Title: PITX2 Pituitary homeobox 2 in Homo sapiens

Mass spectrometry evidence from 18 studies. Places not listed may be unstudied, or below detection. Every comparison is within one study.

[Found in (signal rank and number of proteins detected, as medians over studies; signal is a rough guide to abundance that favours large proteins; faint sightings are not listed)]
iPSC-derived podocytes  rank 2100 of 3400 (1 study)
craniopharyngioma  rank 2700 of 5300 (1 study)
DLD-1 cells  rank 5600 of 9300 (2 studies, 5600 to 5700)
MEL202 R625G-DEG cells  rank 5300 of 7900 (1 study)

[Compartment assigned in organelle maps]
nucleus, including speckles  HCC827 cells
nucleus  NCI-H2009 cells
nucleosol  NCI-H322 cells
nucleolus  HEK293 cells

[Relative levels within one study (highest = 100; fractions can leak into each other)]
Jurkat cells 100, A3 cells 95, ALL-SIL cells 87, MOLT-4 cells 85, down to TANOUE cells 15

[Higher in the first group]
human iPSC-derived cells carrying doxycycline-inducible NGN2, cultured feeder-free; day 7 of neuronal induction vs undifferentiated iPSCs: quantified only in Day 7 neurons (n=3)
human Ff-I01 iPSCs differentiated into hepatocyte-like cells in 2D culture; day 4 of differentiation vs day 0 iPSCs: 1.8× (n=2)
human Ff-I01 iPSCs differentiated into hepatocyte-like cells in 2D culture; day 7 of differentiation vs day 0 iPSCs: 3.3× (n=3)
human Ff-I01 iPSCs differentiated into hepatocyte-like cells in 2D culture; day 9 of differentiation vs day 0 iPSCs: 8.5× (n=3)
human Ff-I01 iPSCs differentiated into hepatocyte-like cells in 2D culture; day 11 of differentiation vs day 0 iPSCs: 19× (n=3); this study has 3 more such comparisons
human JMSU1 bladder cancer cells; erdafitinib-resistant vs parental: 1.5× (n=3)
immortalized human KM155C25 skeletal muscle satellite cells; differentiation day 1 (24 h) vs proliferating myoblasts (day -1): 1.8× (n=3)
immortalized human KM155C25 skeletal muscle satellite cells; differentiation day 2 (48 h) vs proliferating myoblasts (day -1): 1.4× (n=3)

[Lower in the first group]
human HEK293 Flp-In T-REx cells with tetracycline-induced KRAS-APEX2 fusion; KRAS G13D vs wild-type KRAS expression: 1.5× (n=3)
human NCI-H1944 lung adenocarcinoma cells; IFN-γ (48 h) vs no IFN-γ, both with PTP4A1 siRNA: 1.4× (n=3)
human SW1222 colorectal cancer cells; acidic pH 6.4 vs pH 7.4, both in hypoxia: 1.6× (n=3)

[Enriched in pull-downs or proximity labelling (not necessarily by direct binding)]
APEX proximity-labelling streptavidin pull-downs from human HEK293 cells expressing mu-opioid receptor; EYA4-APEX vs cytosolic APEX: 8.1× (n=3)
GlcNAz click-chemistry pull-downs from human HEK293T cells; GlcNAz labeling vs no GlcNAz: 6.5× (n=3)
streptavidin pull-downs of biotinylated proteins from human HEK293T cells; N-terminal BirA-PAX3-FOXO1 proximity labelling vs BirA alone: quantified only in N-BirA PAX3-FOXO1 (n=4)

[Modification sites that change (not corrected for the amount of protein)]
S40 phosphorylation (Q99697): human ML-1 cells; 10% serum (10 min) vs untreated: 2.6× higher (n=4)